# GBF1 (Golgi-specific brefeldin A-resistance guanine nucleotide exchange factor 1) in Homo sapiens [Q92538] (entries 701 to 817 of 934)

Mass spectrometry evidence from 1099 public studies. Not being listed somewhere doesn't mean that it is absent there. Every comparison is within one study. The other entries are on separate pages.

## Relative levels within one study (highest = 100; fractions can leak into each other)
- RKO cells 100, induced pluripotent stem cells 63, HT-29 cells 56
- foreskin fibroblasts 100, embryoid bodies 65, embryonic stem cells 54
- foreskin fibroblasts 100, embryoid bodies 69, embryonic stem cells 54
- EBV B lymphoblastoid cells cell surface 100, TOM-1 cells cell surface 63, BV-173 cells cell surface 61, SUP-B15 cells cell surface 49, down to RS4;11 cells cell surface 20
- Kasumi-1 cells 100, SD-1 cells 99, THP-1 cells 97, SKM-1 cells 96, down to MM1 cells 39
- RPMI-7951 cells 100, SH-4 cells 83, G-361 cells 69, SK-MEL-1 cells 67, down to SK-MEL-3 cells 49
- iPSC-derived endothelial cells 100, HUVEC 82, induced pluripotent stem cells 42
- RPE1 cells 100, HCT116 cells 53, U2OS cells 50, HEK293T cells 49
- SNU-387 cells 100, HLF cells 95, PLC/PRF/5 cells 84, HLE cells 81, down to Hep3B cells 40
- NCI-H2030 cells 100, NCI-H1975 cells 80, LPS141 cells 79, MCF7 cells 76, down to A431 cells 29
- SNU-387 cells 100, HLF cells 95, PLC/PRF/5 cells 85, HLE cells 82, down to Hep3B cells 40
- fractions of neural stem cells: cytosol 100, whole 79, nucleus 22
- fractions of HEK293T cells: REEP5-positive ER membrane vesicles 100, microsomes 54, whole 24
- fractions of HEK293T cells: SEC61b-positive ER membrane vesicles 100, microsomes 51, whole 21
- fractions of MDA-MB-231 cells: blebbisomes 100, motile vesicles 69, small extracellular vesicles 59, large extracellular vesicles 33

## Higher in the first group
- primary B cells isolated from human peripheral blood and cultured | EBV infection (14 days) vs uninfected | 1.6-fold (n=3)
- primary B cells isolated from human peripheral blood and cultured | EBV infection (28 days) vs uninfected | 1.8-fold (n=3)
- human bone marrow reticulocytes vs human circulating reticulocytes isolated from peripheral blood | bone marrow (immature) reticulocytes vs circulating reticulocytes | 3.4-fold (n=4)
- surgically resected breast tissue from patients with triple-negative breast cancer | triple-negative breast tumor vs matched adjacent non-tumor tissue | 1.9-fold (n=9)
- brain microvessels isolated from post-mortem human cortex | development group (neonates and infants) vs children and adults | 1.8-fold (n=10)
- primary chronic lymphocytic leukemia B cells from peripheral blood of patients, cultured ex vivo | 24 h after BCR stimulation vs before stimulation | 1.8-fold (n=6)
- primary chronic lymphocytic leukemia B cells from peripheral blood of patients, cultured ex vivo | 96 h after BCR stimulation vs before stimulation | 3.6-fold (n=6)
- esophageal biopsies from humans | Barrett's esophagus vs normal esophagus | 2.2-fold (n=5)
- human HAP1 cells | USP18 knockout vs wild type, both treated with IFN | 1.5-fold (n=3)
- human HCT116 colorectal cancer cells | CSC-enriched spheroids in serum-free 3D culture vs adherent parental cells in serum-containing medium | 2-fold (n=3)
- human HEK293T cells | chronic heat stress 39 °C for 4 days vs 37 °C, Hsp90α knockout | 1.7-fold (n=3)
- extracellular vesicles from human HEK-293T cells | TSPAN3 overexpression vs CD63 overexpression | 1.9-fold (n=3)
- human induced pluripotent stem cells undergoing hepatogenic differentiation | day 12 of HC3X differentiation vs day 0 undifferentiated | 3.3-fold (n=4)
- human induced pluripotent stem cells undergoing hepatogenic differentiation | day 20 of HC3X differentiation vs day 0 undifferentiated | 2.3-fold (n=4)
- human HT-29 colorectal adenocarcinoma cells | 25 µM mitragynine (24 h) vs DMSO vehicle | 2-fold (n=5)
- human HT-29 colorectal adenocarcinoma cells | 50 µM mitragynine (24 h) vs DMSO vehicle | 2.2-fold (n=5)
- induced hepatocytes differentiated from human iPSCs in culture vs human induced pluripotent stem cells | induced hepatocytes vs iPSCs, both control | 2.4-fold (n=5)
- H9 human embryonic stem cells differentiating into induced neurons by NGN2 induction | day 1 vs day 0 of neuronal differentiation | 1.3-fold (n=2)
- H9 human embryonic stem cells differentiating into induced neurons by NGN2 induction | day 2 vs day 0 of neuronal differentiation | 1.6-fold (n=2)
- H9 human embryonic stem cells differentiating into induced neurons by NGN2 induction | day 4 vs day 0 of neuronal differentiation | 1.5-fold (n=2)
- H9 human embryonic stem cells differentiating into induced neurons by NGN2 induction | day 6 vs day 0 of neuronal differentiation | 1.4-fold (n=2); this study has 3 more such comparisons
- small extracellular vesicles from the supernatant of human iPSC-derived astrocytes | JC polyomavirus infection (day 21) vs mock infection | 1.9-fold (n=4)
- human iPSC-derived cardiomyocytes | day 60 vs day 5 of maturation, wild type | 3.1-fold (n=3)
- human iPSC-derived cardiomyocytes | day 60 vs day 5 of maturation, cTnC D65A mutant | 5-fold (n=3)
- human iPSC-derived endothelial cells vs human induced pluripotent stem cells | iPSC-derived endothelial cells (day 21) vs undifferentiated iPSCs | 2.4-fold (n=3)
- human induced pluripotent stem cells differentiated into keratinocytes in culture | day 17 of differentiation vs day 0 | 1.9-fold (n=5)
- human Ff-I01 iPSCs differentiated into hepatocyte-like cells in 2D culture | day 11 of differentiation vs day 0 iPSCs | 1.6-fold (n=3)
- human Ff-I01 iPSCs differentiated into hepatocyte-like cells in 2D culture | day 13 of differentiation vs day 0 iPSCs | 2.3-fold (n=3)
- human Ff-I01 iPSCs differentiated into hepatocyte-like cells in 2D culture | day 17 of differentiation vs day 0 iPSCs | 2.8-fold (n=2)
- human Ff-I01 iPSCs differentiated into hepatocyte-like cells in 2D culture | day 21 of differentiation vs day 0 iPSCs | 2.8-fold (n=3)
- human jejunal enteroids derived from adult stem cells | apical-out suspension culture vs Matrigel culture, both in differentiation medium for 6 days | 2.1-fold (n=4)
- immortalized human KM155C25 skeletal muscle satellite cells | differentiation day 4 (96 h) vs proliferating myoblasts (day -1) | 1.3-fold (n=3)
- liver tissue from patients with hepatocellular carcinoma | hepatocellular carcinoma tumor vs adjacent non-tumor tissue | 2-fold (n=124)
- liver tissue of hepatocellular carcinoma patients | hepatocellular carcinoma tumor vs matched adjacent non-tumor tissue | 1.5-fold (n=8)
- human LNCaP cells grown in charcoal-stripped serum medium | 10 nM R1881 vs ethanol vehicle | 1.6-fold (n=3)
- membrane proteins from human lung adenocarcinoma cell lines | CL1-5 cell line vs CL1-0 cell line | 1.9-fold (n=3)
- human MCF10A cells | TGF-β1 (10 days) vs untreated | 1.5-fold (n=2)
- 3D neural stem cell spheroids derived from human SBAD2 iPSCs by neural induction vs human SBAD2 induced pluripotent stem cells | day 21 neural stem cells vs day 0 iPSCs | 1.5-fold (n=5)
- human pancreatic ductal adenocarcinoma cells | JWJ-01-306 (5 days) vs DMSO | 1.9-fold (n=3)
- human pancreatic ductal adenocarcinoma cells | sotorasib plus JWJ-01-306 vs sotorasib alone (5 days) | 1.8-fold (n=3)
- full-thickness skin biopsies from leg wounds of healthy older adults | 2 days after wounding vs 1 day after wounding | 1.7-fold (n=14)
- full-thickness skin biopsies from leg wounds of healthy older adults | 7 days after wounding vs 1 day after wounding | 1.7-fold (n=14)
- formalin-fixed paraffin-embedded testis biopsies from men with azoospermia | Sertoli cell only syndrome vs obstructive azoospermia with normal spermatogenesis | 2.3-fold (n=9)
- human naive pluripotent stem cells differentiated in 2D culture toward trophectoderm | 2% DMSO vs N2B27 medium without DMSO | 1.7-fold
- human VCaP prostate cancer cells after 2 days in hormone-deprived medium | 1 nM R1881 for 28 h vs DMSO | 1.7-fold (n=3)

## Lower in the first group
- primary human brain astrocytes cultured from healthy cortical tissue | HIV-1 and SARS-CoV-2 co-infection vs mock | 1.4-fold (n=3)
- 10-week cortical organoids differentiated from human induced pluripotent stem cells vs human induced pluripotent stem cells (UCLiOO017-A-1 line) | cortical organoids (BrainPhys medium) vs undifferentiated iPSCs | 1.9-fold (n=3)
- human HCT116 cells | indisulam (24 h) vs DMSO | 1.6-fold (n=6)
- crude chromatin fraction of human HEK293 cells | heat shock followed by recovery vs control | 1.5-fold (n=3)
- human HEK293 wild-type cells | hypoxia (1% O2, 1 week) vs normoxia (21% O2) | 1.8-fold (n=3)
- hepatic progenitor cells (day 9 of differentiation) derived from human embryonic stem cells | HNF4A DNA-binding domain deletion vs wild type, at day 9 | 2.4-fold (n=4)
- immature hepatocytes (day 16 of differentiation) derived from human embryonic stem cells | HNF4A DNA-binding domain deletion vs wild type, at day 16 | 1.9-fold (n=4)
- human induced pluripotent stem cells 201B7 vs human dermal fibroblasts HDF1388 in culture | iPSC 201B7 vs parental dermal fibroblasts | 2.1-fold (n=3)
- human KOLF2.1J iPSCs differentiated into neurons in culture | day 14 of neuronal differentiation vs undifferentiated iPSCs | 1.7-fold (n=5)
- human KOLF2.1J iPSCs differentiated into neurons in culture | day 21 of neuronal differentiation vs undifferentiated iPSCs | 1.7-fold (n=5)
- human KOLF2.1J iPSCs differentiated into neurons in culture | day 28 of neuronal differentiation vs undifferentiated iPSCs | 1.8-fold (n=5)
- human LNCaP prostate cancer cells grown as 3D organoids in matrix | apalutamide-resistant vs parental | 1.6-fold (n=4)
- extracellular vesicles secreted by human MOLM-14 acute myeloid leukemia cells | 10 nM crenolanib plus 50 nM HPI-1 vs DMSO control | 1.3-fold (n=3)
- formalin-fixed paraffin-embedded pancreas tissue from people | pancreatic ductal adenocarcinoma vs normal | 1.7-fold (n=9)
- sonicate fluid from arthroplasty components removed at revision surgery from people | periprosthetic joint infection vs non-infectious arthroplasty failure | 1.8-fold (n=24)
- patient-derived SU-DIPGXIII diffuse midline glioma cells | FB23-2 (8 µM, 24 h) vs DMSO | 2.2-fold (n=3)

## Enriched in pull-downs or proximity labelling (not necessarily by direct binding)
- streptavidin pull-downs from human 16HBE bronchial epithelial cells | CAR-BirA BioID vs control construct | 22-fold (n=4)
- anti-V5 pull-downs from human A549 cells expressing doxycycline-induced V5-tagged proteins | V5-FFAR2 pull-down vs V5-EGFP pull-down, both after IFNα | quantified only in FFAR2 IFN (n=3)
- Sec61b pull-downs from human HEK293 cells | wild-type Sec61b pull-down vs control pull-down | 93-fold (n=2)
- Sec61b pull-downs from human HEK293 cells | wild-type Sec61b pull-down with ER stress-inducing drug vs control pull-down | 100-fold (n=2)
- BirA*-FLAG bait BioID streptavidin pull-downs from human Flp-In T-REx 293 cells | Kir2.1 Δ314-315 mutant BioID vs transmembrane control BioID | quantified only in Kir2.1 mutant (n=3)
- anti-HA immunoprecipitates from human HEK293 cells stably expressing GFP or HA-tagged mouse iRhom2 | wild-type iRhom2-3xHA pull-down vs GFP control | quantified only in wild-type iRhom2 (n=3)
- anti-Strep pull-downs from human HEK293 Flp-In T-REx cells inducibly expressing SH-tagged bait | SH-SZT2 pull-down (starved) vs SH-GFP pull-down | 41-fold (n=6)
- anti-FLAG pull-downs from human Flp-In T-REx HEK293 cells inducibly expressing V5-FLAG-tagged GCase or empty vector | wild-type GCase pull-down vs empty vector control | 4-fold (n=2)
- anti-FLAG pull-downs from human Flp-In T-REx HEK293 cells inducibly expressing V5-FLAG-tagged GCase or empty vector | E326K GCase pull-down vs empty vector control | 4.2-fold (n=2)
- APEX2 proximity-labelling streptavidin pull-downs from human HEK293 Flp-In T-REx cells | APEX2-ULK1 vs APEX2 alone, both with non-targeting siRNA | 3.4-fold (n=3)
- anti-GFP pull-downs from human HEK293 cells | GFP-NRBP1 pull-down vs wild-type cells (no GFP), untreated | 2.2-fold (n=5, technical repeats)
- human 293T cells expressing APEX2 alone or APEX2-tagged ER exit site components | APEX2-SEC13 vs APEX2 alone, in TECPR2 mutant cells | quantified only in MUT SEC13 (n=4)
- human 293T cells expressing APEX2 alone or APEX2-tagged ER exit site components | APEX2-SEC31A vs APEX2 alone, in TECPR2 mutant cells | quantified only in MUT SEC31A (n=4)
- GFP-Trap pull-downs from human HEK293T cells transiently expressing split-Venus constructs | ARL6IP1-FAM134B heterodimer (V1-ARL6IP1/V2-FAM134B) pull-down vs Venus control | 2.8-fold (n=3)
- anti-GFP pull-downs from human HEK293T cells transiently expressing split-Venus fragments | FAM134C homodimer pull-down vs Venus fragments alone | quantified only in FAM134C homodimer (n=3)
- BioID2 streptavidin pull-downs from human HEK293T cells | BioID2-LRRK2 pull-down vs BioID2 tag alone | 12-fold (n=9)
- anti-FLAG pull-downs from mitochondria of human HEK293T cells | TOMM22-FLAG pull-down vs empty vector pull-down | 2.8-fold (n=4)
- anti-FLAG pull-downs from human HEK293T cells | NUDT5 Y74F-3xFlag pull-down vs untagged control pull-down | 2.4-fold (n=3, technical repeats)
- anti-HA pull-downs from human HepG2-NTCP cells transfected with empty vector or HA-tagged hepatitis B virus core protein | HBc-HA pull-down vs empty vector control pull-down | quantified only in HBc-HA (n=3)
- anti-HA pull-downs from human HT29 colorectal cancer cells with doxycycline-induced transgene | POU5F1B-HA pull-down vs GFP control | 3-fold (n=3)
- anti-His magnetic bead pull-downs from lysates of human Huh7 cells | His-VHHp62 pull-down vs beads without VHHp62 | 6.7-fold (n=3)
- GFP-Trap pull-downs from lentivirally transduced human HUVECs | mEGFP-SEC22B pull-down vs mEGFP alone pull-down | 7.9-fold (n=3)
- anti-FLAG pull-downs from human MDA-MB-231 cells | Flag-UBL3 pull-down vs Flag empty vector | 93-fold (n=3)
- anti-FLAG pull-downs from human MDA-MB-231 cells | Flag-UBL3 pull-down vs Flag-UBL3 C113/114A mutant pull-down | 79-fold (n=3)
- streptavidin pull-downs of biotinylated proteins from human MRC-5/hTERT lung fibroblasts expressing TurboID fusions | IFNAR1-TurboID vs Lyn11-GFP-TurboID, both with IFN-α2 for 60 min | quantified only in IFNAR1 60 min (n=3)
- anti-HA pull-downs from human renal proximal tubule epithelial cells with CLCN5 deleted | HA-tagged wild-type ClC-5 pull-down vs control pull-down | 2.2-fold (n=3)
- anti-HA pull-downs from human SH-SY5Y cells stably expressing HA-FLAG-tagged proteins | HA-FLAG-CCNF pull-down vs HA-FLAG-TBC1D7 pull-down | quantified only in CCNF bait (n=3)
- anti-Flag pull-downs from human SW620 colorectal cancer cells | SLAP-Flag pull-down vs control pull-down | 4.3-fold (n=3)
- anti-GFP pull-downs from human U2OS cells | GFP-FAM134B pull-down vs GFP alone | 2.6-fold (n=3)
- APEX2 proximity-labelling streptavidin pull-downs from human U2OS Flp-In T-REx cells expressing mitochondria-anchored FRB-FIS1 | APEX2-ULK1 wild type vs APEX2 alone, both tethered to mitochondria | 3.6-fold (n=3)

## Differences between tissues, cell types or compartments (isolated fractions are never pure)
- Homo sapiens A549 cells | late vs early endosomes, infected without amphotericin B | 3.8-fold lower (n=3)
- Homo sapiens CD4+ T cells | nucleus vs cytosol, resting cells | 2.4-fold lower (n=3)
- Homo sapiens CD4+ T cells | membrane/organelle fraction vs cytosol, resting cells | 1.6-fold lower (n=3)
- Homo sapiens | fibroblasts vs embryonic stem cells | 2.5-fold higher (n=3)
- Homo sapiens | fibroblasts vs iPSCs | 2.2-fold higher (n=3)
- Homo sapiens | foreskin fibroblasts vs H9 embryonic stem cells | 1.7-fold higher (n=3)
- Homo sapiens | foreskin fibroblasts vs HS980 embryonic stem cells | 1.7-fold higher (n=3)
- Homo sapiens foreskin fibroblasts | nuclear vs cytoplasmic fraction, mock-infected | 1.9-fold lower (n=3)
- Homo sapiens HEK293F cells | nuclear fraction vs cytoplasmic fraction | 2.5-fold lower (n=4)
- human HEK293T cells expressing cleavable epitope-tagged REEP5 | microsomes vs cell lysate | 2.1-fold higher (n=3)
- human HEK293T cells expressing cleavable epitope-tagged SEC61b | microsomes vs cell lysate | 2.3-fold higher (n=3)